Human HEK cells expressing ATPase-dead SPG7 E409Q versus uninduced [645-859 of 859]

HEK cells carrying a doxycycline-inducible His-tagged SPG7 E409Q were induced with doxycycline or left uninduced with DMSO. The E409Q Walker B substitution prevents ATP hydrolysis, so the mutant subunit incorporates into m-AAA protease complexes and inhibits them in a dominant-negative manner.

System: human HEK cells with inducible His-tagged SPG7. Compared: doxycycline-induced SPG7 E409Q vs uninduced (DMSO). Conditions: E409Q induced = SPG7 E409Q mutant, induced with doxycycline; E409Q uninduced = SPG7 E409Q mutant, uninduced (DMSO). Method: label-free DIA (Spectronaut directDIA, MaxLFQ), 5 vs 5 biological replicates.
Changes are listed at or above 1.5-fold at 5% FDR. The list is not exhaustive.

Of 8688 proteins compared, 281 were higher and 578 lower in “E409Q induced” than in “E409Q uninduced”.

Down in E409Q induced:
gene	description	factor	replicates_agreeing
LAMA5	Laminin subunit alpha-5	1.7x	4/4
NDUFAF7	Protein arginine methyltransferase NDUFAF7, mitochondrial	1.7x	5/5
SCARB1	Scavenger receptor class B member 1	1.7x	5/5
AHDC1	Transcription factor Gibbin	1.7x	4/4
ZNF850	Zinc finger protein 850	1.7x	5/5
ARG2	Arginase-2, mitochondrial	1.7x	5/5
ULK1	Serine/threonine-protein kinase ULK1	1.7x	5/5
TM2D3	TM2 domain-containing protein 3	1.7x	4/5
LYRM2	LYR motif-containing protein 2	1.7x	5/5
CSTPP1	Centriolar satellite-associated tubulin polyglutamylase complex regulator 1	1.7x	5/5
REV3L	DNA polymerase zeta catalytic subunit	1.7x	5/5
PLEKHA8	Pleckstrin homology domain-containing family A member 8	1.7x	5/5
GADD45GIP1	Large ribosomal subunit protein mL64	1.7x	5/5
PRKCH	Protein kinase C eta type	1.7x	5/5
TMEM248	Transmembrane protein 248	1.7x	5/5
LMBR1L	Protein LMBR1L	1.7x	5/5
JAK1	Tyrosine-protein kinase JAK1	1.7x	5/5
ASB6	Ankyrin repeat and SOCS box protein 6	1.7x	5/5
MRPS2	Small ribosomal subunit protein uS2m	1.7x	5/5
STK25	Serine/threonine-protein kinase 25	1.7x	5/5
ZNF224	Zinc finger protein 224	1.7x	5/5
E2F6	Transcription factor E2F6	1.7x	5/5
DUSP22	Dual specificity protein phosphatase 22	1.7x	5/5
C15orf39	Uncharacterized protein C15orf39	1.7x	5/5
NOA1	Nitric oxide-associated protein 1	1.7x	5/5
TET2	Methylcytosine dioxygenase TET2	1.7x	5/5
SLC19A1	Reduced folate transporter	1.7x	5/5
BCKDK	Branched-chain alpha-ketoacid dehydrogenase kinase	1.7x	5/5
NUAK1	NUAK family SNF1-like kinase 1	1.7x	4/4
NCOA3	Nuclear receptor coactivator 3	1.7x	5/5
PLEKHA3	Pleckstrin homology domain-containing family A member 3	1.7x	5/5
SCARA3	Scavenger receptor class A member 3	1.7x	5/5
MRPL22	Large ribosomal subunit protein uL22m	1.7x	5/5
RAB3D	Ras-related protein Rab-3D	1.7x	4/4
OSER1	Oxidative stress-responsive serine-rich protein 1	1.7x	4/4
NDUFA8	NADH dehydrogenase [ubiquinone] 1 alpha subcomplex subunit 8	1.7x	5/5
NDUFC2	NADH dehydrogenase [ubiquinone] 1 subunit C2	1.7x	5/5
HOXC6	Homeobox protein Hox-C6	1.7x	4/4
RRM1	Ribonucleoside-diphosphate reductase large subunit	1.7x	5/5
FANCM	Fanconi anemia group M protein	1.7x	5/5
EAF2	ELL-associated factor 2	1.7x	4/4
RNF220	E3 ubiquitin-protein ligase RNF220	1.7x	5/5
COL4A2	Collagen alpha-2(IV) chain	1.6x	5/5
SLC25A28	Mitoferrin-2	1.6x	5/5
NFE2L1	Endoplasmic reticulum membrane sensor NFE2L1	1.6x	5/5
MRPS10	Small ribosomal subunit protein uS10m	1.6x	5/5
KEAP1	Kelch-like ECH-associated protein 1	1.6x	5/5
TYMS	Thymidylate synthase	1.6x	5/5
RIOK2	Serine/threonine-protein kinase RIO2	1.6x	5/5
PTPRA	Receptor-type tyrosine-protein phosphatase alpha	1.6x	5/5
RHOBTB3	Rho-related BTB domain-containing protein 3	1.6x	5/5
SLIT2	Slit homolog 2 protein	1.6x	5/5
ALAS1	5-aminolevulinate synthase, non-specific, mitochondrial	1.6x	5/5
OCIAD2	OCIA domain-containing protein 2	1.6x	5/5
MARCHF7	E3 ubiquitin-protein ligase MARCHF7	1.6x	5/5
TRAPPC4	Trafficking protein particle complex subunit 4	1.6x	5/5
TAF8	Transcription initiation factor TFIID subunit 8	1.6x	5/5
CLPTM1	Putative lipid scramblase CLPTM1	1.6x	5/5
TMEM131L	Transmembrane protein 131-like	1.6x	5/5
MTG1	Mitochondrial ribosome-associated GTPase 1	1.6x	5/5
SKAP2	Src kinase-associated phosphoprotein 2	1.6x	5/5
GALNT11	Polypeptide N-acetylgalactosaminyltransferase 11	1.6x	5/5
NOB1	RNA-binding protein NOB1	1.6x	5/5
TMEM59	Transmembrane protein 59	1.6x	5/5
ARHGEF26	Rho guanine nucleotide exchange factor 26	1.6x	5/5
EXO5	Exonuclease V	1.6x	5/5
TCF4	Transcription factor 4	1.6x	5/5
ADAM22	Disintegrin and metalloproteinase domain-containing protein 22	1.6x	5/5
SGK3	Serine/threonine-protein kinase Sgk3	1.6x	5/5
BICD2	Protein bicaudal D homolog 2	1.6x	5/5
KCTD9	BTB/POZ domain-containing protein KCTD9	1.6x	5/5
RBM3	RNA-binding protein 3	1.6x	5/5
SLC9A1	Sodium/hydrogen exchanger 1	1.6x	5/5
KDM5C	Lysine-specific demethylase 5C	1.6x	5/5
LRFN4	Leucine-rich repeat and fibronectin type-III domain-containing protein 4	1.6x	5/5
SUMF1	Formylglycine-generating enzyme	1.6x	5/5
HOXA9	Homeobox protein Hox-A9	1.6x	5/5
CASTOR2	Cytosolic arginine sensor for mTORC1 subunit 2	1.6x	5/5
ACAD8	Isobutyryl-CoA dehydrogenase, mitochondrial	1.6x	5/5
C5orf22	UPF0489 protein C5orf22	1.6x	5/5
HSPA1L	Heat shock 70 kDa protein 1-like	1.6x	4/5
TRIM32	E3 ubiquitin-protein ligase TRIM32	1.6x	5/5
PARPBP	PCNA-interacting partner	1.6x	5/5
ZNF692	Zinc finger protein 692	1.6x	5/5
ATP6AP2	Renin receptor	1.6x	5/5
BTBD6	BTB/POZ domain-containing protein 6	1.6x	3/3
ZMYND11	Zinc finger MYND domain-containing protein 11	1.6x	5/5
SDF4	45 kDa calcium-binding protein	1.6x	5/5
ATP6AP1	V-type proton ATPase subunit S1	1.6x	5/5
TELO2	Telomere length regulation protein TEL2 homolog	1.6x	5/5
CENPM	Centromere protein M	1.6x	5/5
LGMN	Legumain	1.6x	5/5
GPC4	Glypican-4	1.6x	5/5
SHKBP1	SH3KBP1-binding protein 1	1.6x	5/5
FAIM	Fas apoptotic inhibitory molecule 1	1.6x	5/5
PCNX3	Pecanex-like protein 3	1.6x	5/5
HECTD1	E3 ubiquitin-protein ligase HECTD1	1.6x	5/5
TSHZ1	Teashirt homolog 1	1.6x	5/5
DNA2	DNA replication ATP-dependent helicase/nuclease DNA2	1.6x	5/5
COX5B	Cytochrome c oxidase subunit 5B, mitochondrial	1.6x	5/5
KPNA5	Importin subunit alpha-6	1.6x	5/5
MAGED4	Melanoma-associated antigen D4	1.6x	4/5
FAM135A	Protein FAM135A	1.6x	5/5
MRPL9	Large ribosomal subunit protein bL9m	1.6x	5/5
MRPL21	Large ribosomal subunit protein bL21m	1.6x	5/5
GNA12	Guanine nucleotide-binding protein subunit alpha-12	1.6x	4/4
MMUT	Methylmalonyl-CoA mutase, mitochondrial	1.6x	5/5
MRPL49	Large ribosomal subunit protein mL49	1.6x	5/5
PLOD2	Procollagen-lysine,2-oxoglutarate 5-dioxygenase 2	1.6x	5/5
ARMC5	Armadillo repeat-containing protein 5	1.6x	5/5
SMOC1	SPARC-related modular calcium-binding protein 1	1.6x	5/5
CTSC	Dipeptidyl peptidase 1	1.6x	5/5
AKT2	RAC-beta serine/threonine-protein kinase	1.6x	5/5
GTF2IRD1	General transcription factor II-I repeat domain-containing protein 1	1.6x	5/5
FASTKD1	FAST kinase domain-containing protein 1, mitochondrial	1.6x	5/5
LARGE2	Xylosyl- and glucuronyltransferase LARGE2	1.6x	5/5
FIRRM	FIGNL1-interacting regulator of recombination and mitosis	1.6x	5/5
ODF2L	Protein BCAP	1.6x	5/5
MRPL35	Large ribosomal subunit protein bL35m	1.6x	5/5
NUMBL	Numb-like protein	1.6x	5/5
LATS1	Serine/threonine-protein kinase LATS1	1.6x	5/5
MT-CO2	Cytochrome c oxidase subunit 2	1.6x	5/5
BMPR1A	Bone morphogenetic protein receptor type-1A	1.6x	4/4
PASK	PAS domain-containing serine/threonine-protein kinase	1.6x	5/5
RC3H2	Roquin-2	1.6x	5/5
RAD51	DNA repair protein RAD51 homolog 1	1.6x	5/5
KLHL12	Kelch-like protein 12	1.6x	5/5
ADAMTS1	A disintegrin and metalloproteinase with thrombospondin motifs 1	1.6x	5/5
SRGAP3	SLIT-ROBO Rho GTPase-activating protein 3	1.6x	4/4
ASB7	Ankyrin repeat and SOCS box protein 7	1.6x	5/5
REST	RE1-silencing transcription factor	1.6x	5/5
NME6	Nucleoside diphosphate kinase 6	1.6x	5/5
KPNA2	Importin subunit alpha-1	1.6x	5/5
MRPS35	Small ribosomal subunit protein mS35	1.6x	5/5
RTKN2	Rhotekin-2	1.6x	5/5
MLF2	Myeloid leukemia factor 2	1.6x	5/5
SBF1	Myotubularin-related protein 5	1.6x	5/5
FAM171A2	Protein FAM171A2	1.6x	5/5
EPB41L4B	Band 4.1-like protein 4B	1.6x	5/5
IL17RA	Interleukin-17 receptor A	1.6x	5/5
ZNF275	Zinc finger protein 275	1.6x	5/5
MEF2D	Myocyte-specific enhancer factor 2D	1.6x	5/5
PYCR2	Pyrroline-5-carboxylate reductase 2	1.6x	5/5
TTC19	Tetratricopeptide repeat protein 19, mitochondrial	1.6x	5/5
ATP5ME	ATP synthase F(0) complex subunit e, mitochondrial	1.6x	5/5
NEFL	Neurofilament light polypeptide	1.5x	5/5
STOM	Stomatin	1.5x	5/5
ZNF296	Zinc finger protein 296	1.5x	4/4
TMEM39B	Transmembrane protein 39B	1.5x	5/5
DCDC2	Doublecortin domain-containing protein 2	1.5x	5/5
FAT4	Protocadherin Fat 4	1.5x	4/4
CHRNA5	Neuronal acetylcholine receptor subunit alpha-5	1.5x	5/5
CNK3/IPCEF1	CNK3/IPCEF1 fusion protein	1.5x	5/5
SQSTM1	Sequestosome-1	1.5x	5/5
RPUSD4	Pseudouridylate synthase RPUSD4, mitochondrial	1.5x	5/5
CLK2	Dual specificity protein kinase CLK2	1.5x	5/5
KIF1B	Kinesin-like protein KIF1B	1.5x	5/5
AEBP2	Zinc finger protein AEBP2	1.5x	5/5
CDC6	Cell division control protein 6 homolog	1.5x	5/5
JPT1	Jupiter microtubule associated homolog 1	1.5x	4/5
CHURC1	Protein Churchill	1.5x	5/5
CDH2	Cadherin-2	1.5x	5/5
SCD5	Stearoyl-CoA desaturase 5	1.5x	5/5
KLHL9	Kelch-like protein 9	1.5x	5/5
MRPS34	Small ribosomal subunit protein mS34	1.5x	5/5
RFK	Riboflavin kinase	1.5x	4/4
DAB2	Disabled homolog 2	1.5x	5/5
MOXD1	DBH-like monooxygenase protein 1	1.5x	5/5
FASTK	Fas-activated serine/threonine kinase	1.5x	4/4
SQLE	Squalene monooxygenase	1.5x	5/5
CCPG1	Cell cycle progression protein 1	1.5x	5/5
MINPP1	Multiple inositol polyphosphate phosphatase 1	1.5x	5/5
PSAP	Prosaposin	1.5x	5/5
DDX28	Probable ATP-dependent RNA helicase DDX28	1.5x	5/5
IVNS1ABP	Influenza virus NS1A-binding protein	1.5x	5/5
FEM1B	Protein fem-1 homolog B	1.5x	5/5
METAP2	Methionine aminopeptidase 2	1.5x	5/5
SULF2	Extracellular sulfatase Sulf-2	1.5x	5/5
CRY1	Cryptochrome-1	1.5x	5/5
ATF7IP	Activating transcription factor 7-interacting protein 1	1.5x	5/5
NDUFA5	NADH dehydrogenase [ubiquinone] 1 alpha subcomplex subunit 5	1.5x	5/5
MICU2	Calcium uptake protein 2, mitochondrial	1.5x	5/5
VMA12	Vacuolar ATPase assembly protein VMA12	1.5x	5/5
PLCH1	1-phosphatidylinositol 4,5-bisphosphate phosphodiesterase eta-1	1.5x	5/5
NDUFB4	NADH dehydrogenase [ubiquinone] 1 beta subcomplex subunit 4	1.5x	5/5
RAB19	Ras-related protein Rab-19	1.5x	4/4
D2HGDH	D-2-hydroxyglutarate dehydrogenase, mitochondrial	1.5x	5/5
B4GALNT3	Beta-1,4-N-acetylgalactosaminyltransferase 3	1.5x	5/5
FAM162A	Protein FAM162A	1.5x	5/5
RBM41	RNA-binding protein 41	1.5x	5/5
FGFR2	Fibroblast growth factor receptor 2	1.5x	5/5
FBRS	Probable fibrosin-1	1.5x	5/5
KCTD10	BTB/POZ domain-containing adapter for CUL3-mediated RhoA degradation protein 3	1.5x	5/5
CSRP2	Cysteine and glycine-rich protein 2	1.5x	5/5
UNG	Uracil-DNA glycosylase	1.5x	5/5
EXT2	Exostosin-2	1.5x	5/5
LTV1	Protein LTV1 homolog	1.5x	5/5
SPATA2	Spermatogenesis-associated protein 2	1.5x	5/5
MT-ND5	NADH-ubiquinone oxidoreductase chain 5	1.5x	5/5
MTMR3	Phosphatidylinositol-3,5-bisphosphate 3-phosphatase MTMR3	1.5x	5/5
TRIM45	E3 ubiquitin-protein ligase TRIM45	1.5x	3/3
OAT	Ornithine aminotransferase, mitochondrial	1.5x	5/5
APP	Amyloid-beta precursor protein	1.5x	5/5
ERBB2	Receptor tyrosine-protein kinase erbB-2	1.5x	5/5
PAM	Peptidyl-glycine alpha-amidating monooxygenase	1.5x	5/5
BAZ2A	Bromodomain adjacent to zinc finger domain protein 2A	1.5x	5/5
GATA6	Transcription factor GATA-6	1.5x	5/5
MRPS22	Small ribosomal subunit protein mS22	1.5x	5/5
CDK17	Cyclin-dependent kinase 17	1.5x	5/5
SBNO1	Protein strawberry notch homolog 1	1.5x	5/5
COL6A1	Collagen alpha-1(VI) chain	1.5x	5/5
MRPS31	Small ribosomal subunit protein mS31	1.5x	5/5
DCAF6	DDB1- and CUL4-associated factor 6	1.5x	5/5
ZNF101	Zinc finger protein 101	1.5x	5/5
BTG1	Protein BTG1	1.5x	5/5